== ITGB7, Integrin beta-7 in Homo sapiens ==

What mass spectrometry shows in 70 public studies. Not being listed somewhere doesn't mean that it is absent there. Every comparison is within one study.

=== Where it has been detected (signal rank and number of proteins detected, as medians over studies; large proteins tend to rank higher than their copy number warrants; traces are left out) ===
MM.1S cells	rank 350 of 5600 (8 studies, middle half 160 to 540)
KMS-34 cells	rank 440 of 4700 (1 study)
cultured cancer cells	rank 780 of 8300 (1 study)
RPMI-8226 cells	rank 680 of 4900 (3 studies, 660 to 1400)
activated CD4+ T cells	rank 620 of 3400 (1 study)
CD8+ T cell clones	rank 800 of 2800 (1 study)
CD8+ CAR-T cells	rank 1300 of 6400 (1 study)
JJN-3 cells	rank 1600 of 8400 (1 study)
CD4+ T cells	rank 1600 of 7700 (2 studies, 770 to 2500)
THP-1 cells (Homo sapiens with Mycobacterium marinum)	rank 1000 of 3100 (1 study)
NCI-H929 cells	rank 1700 of 8500 (1 study)
SD-1 cells	rank 1400 of 5700 (1 study)
T cells	rank 1300 of 4400 (3 studies, 1300 to 1700)
CD4+ CAR-T cells	rank 1500 of 5100 (1 study)
HMy2.C1R cells	rank 2100 of 7700 (1 study)
induced regulatory T cells	rank 1500 of 3500 (1 study)
CD8+ T cells	rank 1400 of 2900 (1 study)
OPM-2 cells	rank 2400 of 8100 (1 study)
THP-1 macrophages	rank 1900 of 4800 (8 studies, middle half 1500 to 2200)
iPSC-derived microglia	rank 2300 of 6700 (2 studies, 2000 to 2500)
LP-1 cells	rank 2600 of 8100 (1 study)
lymphoblastoid cells	rank 1800 of 3600 (2 studies)
C1R cells	rank 1400 of 2200 (1 study)
bone marrow plasma cells	rank 2500 of 5900 (1 study)
OCI-AML2 cells	rank 2500 of 4400 (1 study)
AMO-1 cells	rank 2700 of 5300 (1 study)
Ramos cells	rank 3100 of 6600 (3 studies, 1500 to 4000)
lymphoma cell lines	rank 3700 of 9100 (1 study)
iPSC-derived macrophages	rank 2900 of 5300 (1 study)
T2 cells	rank 2800 of 4700 (1 study)
HL-60 cells	rank 3200 of 5900 (1 study)
naive T cells	rank 3200 of 5400 (1 study)
peripheral blood mononuclear cells	rank 3300 of 5500 (2 studies, 3200 to 3400)
CD4+CCR6+ T cells	rank 3200 of 5000 (1 study)
KM12SM cells	rank 3700 of 6700 (1 study)
THP-1 macrophages (Homo sapiens with Vaccinia virus)	rank 3900 of 7200 (1 study)
memory T cells	rank 3400 of 5500 (1 study)
MV4-11 cells	rank 3800 of 6700 (3 studies, 1400 to 5600)
SET-2 cells	rank 3700 of 5900 (1 study)
SW620 cells	rank 4300 of 6800 (1 study)
TEX cells	rank 4500 of 6800 (1 study)
KM12C cells	rank 4700 of 6800 (1 study)
SEM cells	rank 5600 of 8100 (1 study)

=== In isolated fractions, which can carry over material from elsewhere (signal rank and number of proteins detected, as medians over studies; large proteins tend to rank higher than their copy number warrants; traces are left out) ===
MM.1S cells, cell surface	rank 34 of 2900 (1 study)
ARH-77 cells, cell surface	rank 54 of 2500 (1 study)
plasma cells, cell surface	rank 81 of 3500 (1 study)
myeloma cell lines, cell surface	rank 40 of 850 (1 study)
B cells, cell surface	rank 33 of 380 (1 study)
KOPN-8 cells, cell surface	rank 80 of 2100 (1 study)
L363 cells, cell surface	rank 110 of 3000 (1 study)
RPMI 8226 cells, cell surface	rank 110 of 2900 (2 studies)
SEM cells, cell surface	rank 100 of 2400 (1 study)
EBV B lymphoblastoid cells, cell surface	rank 150 of 2700 (1 study)
B cells, cell surface (Homo sapiens with Human gammaherpesvirus 4)	rank 66 of 410 (1 study)
RS4;11 cells, cell surface	rank 210 of 2600 (1 study)
primary NK cells, extracellular vesicles	rank 180 of 1700 (1 study)
AMO-1 cells, cell surface	rank 260 of 2600 (3 studies, 190 to 290)
B-ALL cell lines, cell surface	rank 200 of 750 (1 study)
A3.01 cells, extracellular vesicles	rank 220 of 770 (1 study)
REH cells, cell surface	rank 460 of 2300 (1 study)
P493-6 cells, membranes	rank 680 of 2700 (1 study)

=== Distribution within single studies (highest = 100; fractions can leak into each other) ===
SEM cells cell surface 100, KOPN-8 cells cell surface 99, EBV B lymphoblastoid cells cell surface 55, RS4;11 cells cell surface 35, down to SUP-B15 cells cell surface 1
SD-1 cells 100, MM1 cells 20, SET-2 cells 18, OCI-AML2 cells 11, down to MOLM-13 cells 2
CCRF-SB cells 100, TALL-104 cells 97, SEM cells 68, COG-LL-356h cells 62, down to DND-41 cells 7
MM.1S cells extracellular vesicles 100, U266 cells extracellular vesicles 10, H929 cells extracellular vesicles 2
NOMO-1 cells 100, MOLM-16 cells 22, K562 cells 7

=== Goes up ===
TGS1 knockdown vs control shRNA — human acute myeloid leukaemia cells — quantified only in TGS1 knockdown (n=3)
CTCF degradation by IAA (48 h) vs untreated — human SEM B-cell acute lymphoblastic leukemia cells carrying an auxin-inducible degron on CTCF — 1.6× (n=3)
hypoxia vs normoxia, both at pH 6.4 — human SW1222 colorectal cancer cells — 3.5× (n=3)
40 nM bis-HTE-dd-cGAMP for 18 h vs untreated — human THP-1 monocytic cells — 2.6× (n=4)
PMA-differentiated M0 macrophages vs undifferentiated THP-1 monocytes — PMA-differentiated human THP-1 macrophages vs human THP-1 cells — 6.6× (n=3)
M1-like polarization (IFN-gamma + LPS) vs M0 macrophages — PMA-differentiated human THP-1 macrophages — 3× (n=3)

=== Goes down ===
EBV infection (2 days) vs uninfected — primary B cells isolated from human peripheral blood and cultured — 1.4× (n=3)
stimulation (anti-CD3/CD28, IL-12, IL-18, 18 h) vs IL-2 only — IL-2 expanded human MAIT cells isolated from blood and cultured — 1.8× (n=4)
dexamethasone plus spironolactone 10 µM vs solvent control — human MM1.S multiple myeloma cells — 1.5× (n=4)
E14 (1 µM, 18 h) vs DMSO — human MM.1S multiple myeloma cells — 1.8× (n=4)
DOT1L inhibitor vs DMSO — human OCI-Ly8 diffuse large B cell lymphoma cells — 1.9× (n=4)
EZH2 inhibitor vs DMSO — human OCI-Ly8 diffuse large B cell lymphoma cells — 2.9× (n=4)
chronic vs acute stimulation at day 6 — in vitro stimulated primary human T cells — 3.2× (n=3)
chronic vs acute stimulation at day 8 — in vitro stimulated primary human T cells — 2.5× (n=3)
MVA infection (12 h) vs mock-infected (12 h) — PMA-differentiated human THP-1 macrophages — 2.4× (n=2)
MVA infection with cytosine arabinoside (12 h) vs mock-infected (12 h) — PMA-differentiated human THP-1 macrophages — 2.5× (n=2)
fucoidan (50 µg/ml) vs no fucoidan, both M1-like polarized — PMA-differentiated human THP-1 macrophages — 2× (n=3)
U266 EVs vs MM.1s EVs — extracellular vesicles from human U266 multiple myeloma cells vs extracellular vesicles from human MM.1s multiple myeloma cells — 9.7× (n=3)

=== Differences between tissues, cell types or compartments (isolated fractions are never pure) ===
membrane/organelle fraction vs cytosol, resting cells — Homo sapiens CD4+ T cells — 2.7× higher (n=3)

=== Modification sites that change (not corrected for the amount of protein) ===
S607 phosphorylation (P26010): z-VAD-FMK added to carfilzomib vs carfilzomib alone — human MM.1S multiple myeloma cells — 3.2× higher (n=3)